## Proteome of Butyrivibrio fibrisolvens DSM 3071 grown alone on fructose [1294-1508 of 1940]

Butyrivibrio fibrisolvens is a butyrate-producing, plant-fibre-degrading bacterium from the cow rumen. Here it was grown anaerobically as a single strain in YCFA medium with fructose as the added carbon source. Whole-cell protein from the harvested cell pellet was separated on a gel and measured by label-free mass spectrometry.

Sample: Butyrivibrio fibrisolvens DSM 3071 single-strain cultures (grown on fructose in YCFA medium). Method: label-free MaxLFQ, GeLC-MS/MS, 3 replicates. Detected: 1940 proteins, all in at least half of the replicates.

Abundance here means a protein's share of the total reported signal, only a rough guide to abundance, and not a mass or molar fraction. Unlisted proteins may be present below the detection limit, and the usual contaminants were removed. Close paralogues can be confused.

id,name,amount (ppm),detected_in
SHI94798.1,UTP-glucose-1-phosphate uridylyltransferase,47,3/3
SHI15612.1,flagellum-specific ATP synthase,47,3/3
SHI44005.1,hypothetical protein SAMN02745229_03097,47,3/3
SHI63137.1,8-oxo-dGTP diphosphatase,47,3/3
SHH69073.1,putative multiple sugar transport system permease protein,47,3/3
SHH84405.1,lactoylglutathione lyase,47,3/3
SHH94243.1,"Predicted component of the ribosome quality control (RQC) complex, YloA/Tae2 family, contains fibronectin-binding (FbpA) and DUF814 domains",47,3/3
SHH88411.1,ABC-2 type transport system permease protein,47,3/3
SHI38156.1,Lysophospholipase L1,47,2/3
SHH93898.1,DNA-binding protein HU-beta,46,3/3
SHI24423.1,PilZ domain-containing protein,46,2/3
SHI78720.1,protein of unknown function,46,3/3
SHI90744.1,putative aldouronate transport system substrate-binding protein,46,3/3
SHH52577.1,flagellar motor switch protein FliN/FliY,46,3/3
SHH90006.1,Dynamin family protein,46,3/3
SHI25601.1,"transcriptional regulator, IclR family",46,3/3
SHH90764.1,uncharacterized protein SAMN02745229_01162,46,3/3
SHI13571.1,ADP-ribose pyrophosphatase,46,2/3
SHI03957.1,"ABC-type multidrug transport system, ATPase and permease component",46,3/3
SHH92837.1,protein of unknown function,45,3/3
SHI26854.1,Acyl-CoA hydrolase,45,3/3
SHH45025.1,"ADP-ribose pyrophosphatase YjhB, NUDIX family",45,3/3
SHJ02998.1,2-dehydro-3-deoxygluconokinase,45,2/3
SHI18848.1,nicotinate-nucleotide--dimethylbenzimidazole phosphoribosyltransferase,45,3/3
SHI25071.1,Histidine phosphatase superfamily (branch 1),45,2/3
SHJ05255.1,Alpha/beta hydrolase family protein,45,2/3
SHI15921.1,GTP pyrophosphokinase,45,3/3
SHI19981.1,pectinesterase,44,3/3
SHI20506.1,"Murein DD-endopeptidase MepM and murein hydrolase activator NlpD, contain LysM domain",44,3/3
SHH90440.1,"DNA-binding response regulator, OmpR family, contains REC and winged-helix (wHTH) domain",44,3/3
SHI18490.1,hypothetical protein SAMN02745229_01926,44,3/3
SHI03252.1,Glycosyl transferase family 11,44,3/3
SHI50058.1,"DNA polymerase III, epsilon subunit",44,3/3
SHH69045.1,"two-component system, response regulator YesN",44,3/3
SHI46748.1,ATP-dependent Clp protease ATP-binding subunit ClpC,44,3/3
SHI04187.1,"Glycosyltransferase, GT2 family",44,3/3
SHI21795.1,Isopentenyldiphosphate isomerase,44,3/3
SHH42572.1,radical SAM additional 4Fe4S-binding SPASM domain-containing protein,44,3/3
SHH04299.1,Ribosomal protein S18 acetylase RimI,44,2/3
SHI90019.1,single-stranded-DNA-specific exonuclease,44,3/3
SHI23314.1,hypothetical protein SAMN02745229_02270,44,3/3
SHH69474.1,Pyridoxamine 5'-phosphate oxidase,43,3/3
SHH47257.1,lipopolysaccharide cholinephosphotransferase,43,3/3
SHI97089.1,hypothetical protein SAMN02745229_03914,43,3/3
SHI23238.1,"HTH-type transcriptional regulator, transcriptional repressor of NAD biosynthesis genes",43,3/3
SHI66632.1,Diadenosine tetraphosphate (Ap4A) hydrolase,43,3/3
SHI98181.1,ATP-dependent Clp protease ATP-binding subunit ClpB,43,3/3
SHI95571.1,hypothetical protein SAMN02745229_03891,43,2/3
SHH92857.1,hypothetical protein SAMN02745229_01197,43,3/3
SHI23171.1,16S rRNA pseudouridine516 synthase,43,3/3
SHI84818.1,electron transport complex protein RnfG,43,3/3
SHH69235.1,hypothetical protein SAMN02745229_00834,43,3/3
SHH68600.1,"CubicO group peptidase, beta-lactamase class C family",43,2/3
SHI63044.1,"EDD domain protein, DegV family",42,2/3
SHI60082.1,hypothetical protein SAMN02745229_03342,42,3/3
SHI31753.1,"Glycosyltransferase, catalytic subunit of cellulose synthase and poly-beta-1,6-N-acetylglucosamine synthase",42,2/3
SHH68760.1,L-aspartate 1-decarboxylase,42,3/3
SHH13639.1,Glycerol-3-phosphate responsive antiterminator (mRNA-binding),42,3/3
SHI15216.1,cell division topological specificity factor,42,3/3
SHH06861.1,multiple sugar transport system substrate-binding protein,42,3/3
SHI98102.1,Response regulator receiver domain-containing protein,41,3/3
SHI99385.1,hypothetical protein SAMN02745229_03947,41,3/3
SHI25352.1,ribonuclease-3 family protein,41,3/3
SHI18291.1,Acetyl esterase/lipase,41,2/3
SHH46371.1,hypothetical protein SAMN02745229_00503,41,3/3
SHI62840.1,hypothetical protein SAMN02745229_03375,41,3/3
SHI97132.1,hypothetical protein SAMN02745229_03915,41,3/3
SHH58556.1,Methyltransferase domain-containing protein,41,3/3
SHI80201.1,ABC-2 type transport system permease protein,40,3/3
SHH06296.1,"O-acetyl-ADP-ribose deacetylase (regulator of RNase III), contains Macro domain",40,3/3
SHH48507.1,hook-length control protein FliK,40,3/3
SHI31434.1,glucose-1-phosphate cytidylyltransferase,40,3/3
SHI20564.1,Acyl-ACP thioesterase,40,3/3
SHI13607.1,hypothetical protein SAMN02745229_01630,40,3/3
SHI13788.1,hypothetical protein SAMN02745229_01646,40,3/3
SHH01694.1,"DNA-binding transcriptional regulator, FadR family",40,3/3
SHH12339.1,beta-galactosidase,40,3/3
SHH44599.1,hypothetical protein SAMN02745229_00463,40,3/3
SHI99331.1,capsular exopolysaccharide family,39,3/3
SHI27131.1,translation initiation factor IF-1,39,3/3
SHI79963.1,hypothetical protein SAMN02745229_03647,39,3/3
SHI27323.1,protein of unknown function,39,3/3
SHH94278.1,hypothetical protein SAMN02745229_01261,39,3/3
SHI23273.1,ribonuclease G,39,3/3
SHI04896.1,toxin ParE1/3/4,39,3/3
SHI86668.1,hypothetical protein SAMN02745229_03754,39,2/3
SHH48429.1,signal peptidase I,39,3/3
SHH85465.1,8-oxo-dGTP diphosphatase,39,3/3
SHI86948.1,"transcriptional regulator, TetR family",38,3/3
SHI72926.1,hypothetical protein SAMN02745229_03534,38,3/3
SHH68707.1,"exonuclease, DNA polymerase III, epsilon subunit family",38,3/3
SHI59729.1,1-deoxy-D-xylulose-5-phosphate synthase,38,3/3
SHI52586.1,"Protein N-acetyltransferase, RimJ/RimL family",38,3/3
SHH92480.1,conserved hypothetical protein (putative transposase or invertase),38,3/3
SHI25852.1,fumarate hydratase subunit beta,38,3/3
SHI24375.1,Isopropylmalate/homocitrate/citramalate synthases,38,3/3
SHI90369.1,serine/threonine protein kinase,38,3/3
SHI10649.1,inositol transport system substrate-binding protein,38,3/3
SHH87993.1,cell division protease FtsH,38,3/3
SHI43537.1,starch phosphorylase,38,3/3
SHI21811.1,tRNA-Thr(GGU) m(6)t(6)A37 methyltransferase TsaA,37,3/3
SHI27903.1,Ribosomal protein S18 acetylase RimI,37,3/3
SHH43112.1,FRG domain-containing protein,37,3/3
SHI28386.1,hypothetical protein SAMN02745229_02752,37,3/3
SHI76424.1,hypothetical protein SAMN02745229_03593,37,3/3
SHI12755.1,Initiator Replication protein,37,3/3
SHI70251.1,"two-component system, response regulator YesN",37,3/3
SHH41953.1,beta-galactosidase,37,3/3
SHH13593.1,hypothetical protein SAMN02745229_00324,37,3/3
SHH89872.1,"Aryl-phospho-beta-D-glucosidase BglC, GH1 family",37,2/3
SHI88303.1,"WxcM-like, C-terminal",37,3/3
SHI65757.1,"NADH-FMN oxidoreductase RutF, flavin reductase (DIM6/NTAB) family",37,2/3
SHI42288.1,oligopeptide transport system ATP-binding protein,37,3/3
SHI20497.1,carboxyl-terminal processing protease,37,3/3
SHJ12200.1,hypothetical protein SAMN02745229_04125,37,3/3
SHI27172.1,energy-coupling factor transport system ATP-binding protein,37,2/3
SHI30074.1,"Uncharacterized protein YqfA, UPF0365 family",36,2/3
SHI26174.1,Serine/threonine protein phosphatase PrpC,36,3/3
SHH03284.1,5-formyltetrahydrofolate cyclo-ligase,36,2/3
SHJ14163.1,Acetyltransferase (GNAT) family protein,36,3/3
SHI15569.1,hypothetical protein SAMN02745229_01718,36,3/3
SHH44377.1,hypothetical protein SAMN02745229_00458,36,3/3
SHH55513.1,phosphatidylserine decarboxylase,36,3/3
SHI11599.1,alpha-galactosidase,36,3/3
SHH68899.1,"transcriptional regulator, TetR family",36,3/3
SHI90218.1,hypothetical protein SAMN02745229_03809,36,3/3
SHH47168.1,hypothetical protein SAMN02745229_00521,36,3/3
SHI95652.1,asparagine synthase (glutamine-hydrolysing),36,3/3
SHI23265.1,radical SAM-linked protein,36,2/3
SHI93555.1,"ABC-type glycerol-3-phosphate transport system, permease component",36,3/3
SHI23190.1,recombination protein U,36,3/3
SHI92029.1,2-C-methyl-D-erythritol 4-phosphate cytidylyltransferase,36,3/3
SHI28042.1,NUDIX domain-containing protein,36,3/3
SHH82833.1,Putative peptidoglycan binding domain-containing protein,36,3/3
SHI49824.1,exonuclease SbcC,36,3/3
SHI27334.1,uncharacterized protein SAMN02745229_02637,36,3/3
SHI78037.1,F-type H+-transporting ATPase subunit c,35,2/3
SHI29443.1,cell division protease FtsH,35,3/3
SHI25168.1,ribonucleoside-triphosphate reductase class III catalytic subunit,35,3/3
SHH56310.1,Response regulator containing CheY-like receiver domain and AraC-type DNA-binding domain,35,2/3
SHI84659.1,hypothetical protein SAMN02745229_03724,35,3/3
SHH93306.1,hypothetical protein SAMN02745229_01215,35,3/3
SHI27298.1,ABC-2 type transport system ATP-binding protein,35,3/3
SHI22509.1,PD-(D/E)XK nuclease superfamily protein,35,3/3
SHH48768.1,"putative radical SAM enzyme, TIGR03279 family",35,3/3
SHI15896.1,oxygen-independent coproporphyrinogen-3 oxidase,35,3/3
SHI03481.1,acyl carrier protein,35,3/3
SHI28627.1,transcription-repair coupling factor (superfamily II helicase),35,3/3
SHI16724.1,hypothetical protein SAMN02745229_01781,34,3/3
SHI23017.1,"Collagenase-like protease, PrtC family",34,3/3
SHI70073.1,iron(III) transport system permease protein,34,3/3
SHH93005.1,ATP-dependent Lon protease,34,3/3
SHH85934.1,"two-component system, response regulator YesN",34,3/3
SHI36521.1,Membrane protein implicated in regulation of membrane protease activity,34,3/3
SHH83128.1,"RNA polymerase sigma factor, sigma-70 family",34,3/3
SHI78413.1,hypothetical protein SAMN02745229_03622,34,3/3
SHH41470.1,hypothetical protein SAMN02745229_00383,34,2/3
SHI20343.1,capsular exopolysaccharide family,34,3/3
SHH70127.1,hypothetical protein SAMN02745229_00867,34,2/3
SHH41547.1,FHA domain-containing protein,34,3/3
SHH14211.1,16S rRNA (cytosine1402-N4)-methyltransferase,34,3/3
SHI16735.1,hypothetical protein SAMN02745229_01782,34,3/3
SHI72632.1,3-oxoacyl-[acyl-carrier protein] reductase,34,3/3
SHH85674.1,hypothetical protein SAMN02745229_01021,33,2/3
SHI45428.1,Heparinase II/III-like protein,33,3/3
SHH42933.1,8-oxo-dGTP diphosphatase,33,3/3
SHH06258.1,"2,5-diamino-6-(ribosylamino)-4(3H)-pyrimidinone 5'-phosphate reductase",33,2/3
SHI60030.1,DNA helicase-2 / ATP-dependent DNA helicase PcrA,33,3/3
SHI92086.1,Methyltransferase domain-containing protein,33,2/3
SHI98221.1,hypothetical protein SAMN02745229_03931,33,3/3
SHI56508.1,tRNA modification GTPase,33,3/3
SHI59212.1,riboflavin kinase / FMN adenylyltransferase,33,2/3
SHI11761.1,hypothetical protein SAMN02745229_01521,33,3/3
SHI18604.1,Signal transduction histidine kinase,33,2/3
SHI62888.1,"Two-component response regulator, SAPR family, consists of REC, wHTH and BTAD domains",33,3/3
SHH90781.1,hypothetical protein SAMN02745229_01163,32,2/3
SHI29759.1,"transcriptional attenuator, LytR family",32,3/3
SHI70834.1,multiple sugar transport system permease protein,32,3/3
SHJ01334.1,tRNA-specific 2-thiouridylase,32,3/3
SHI51848.1,beta-mannosidase,32,3/3
SHI27741.1,Tfp pilus assembly protein PilF,32,3/3
SHH93718.1,hypothetical protein SAMN02745229_01232,32,3/3
SHH54742.1,Helix-turn-helix,32,3/3
SHH92926.1,Methyltransferase domain-containing protein,32,3/3
SHH94113.1,tRNA pseudouridine38-40 synthase,32,3/3
SHI04166.1,Glycosyl transferases group 1,32,3/3
SHI12623.1,AAA domain (dynein-related subfamily),32,3/3
SHI32436.1,"ABC-type multidrug transport system, ATPase and permease component",32,2/3
SHI27720.1,amidophosphoribosyltransferase,32,2/3
SHJ10293.1,"ATP-binding cassette, subfamily B",32,3/3
SHI27284.1,histidinol-phosphatase (PHP family),32,3/3
SHH93470.1,hypothetical protein SAMN02745229_01222,32,3/3
SHJ13085.1,hypothetical protein SAMN02745229_04135,32,3/3
SHI11623.1,small GTP-binding protein domain-containing protein,31,3/3
SHI28637.1,teichuronic acid biosynthesis glycosyltransferase TuaG,31,2/3
SHI03862.1,undecaprenyl-phosphate 4-deoxy-4-formamido-L-arabinose transferase,31,2/3
SHI17792.1,"arabinogalactan endo-1,4-beta-galactosidase",31,3/3
SHI28408.1,Glycosyltransferase involved in cell wall bisynthesis,31,2/3
SHI25079.1,8-oxo-dGTP diphosphatase,31,3/3
SHI32741.1,Glycosyltransferase involved in cell wall bisynthesis,31,3/3
SHH42672.1,dephospho-CoA kinase,31,3/3
SHI20653.1,putative holliday junction resolvase,31,3/3
SHI78345.1,Acetyltransferase (GNAT) family protein,31,3/3
SHI17127.1,hypothetical protein SAMN02745229_01818,31,3/3
SHI80041.1,"DNA-binding transcriptional regulator, MerR family",31,3/3
SHH48893.1,zinc-ribbon domain-containing protein,31,3/3
SHH14329.1,type III pantothenate kinase,31,3/3
SHH87855.1,"ATP-binding cassette, subfamily F, uup",31,3/3
SHI17428.1,N-acetylneuraminate synthase,31,2/3
SHI28064.1,"Protein N-acetyltransferase, RimJ/RimL family",30,3/3
SHI25099.1,Diadenosine tetraphosphate (Ap4A) hydrolase,30,3/3
SHH41508.1,hypothetical protein SAMN02745229_00384,30,3/3
SHH68005.1,DNA mismatch repair protein MutS2,30,3/3
SHH02165.1,DNA topoisomerase-3,30,3/3
SHI86908.1,hypothetical protein SAMN02745229_03760,30,3/3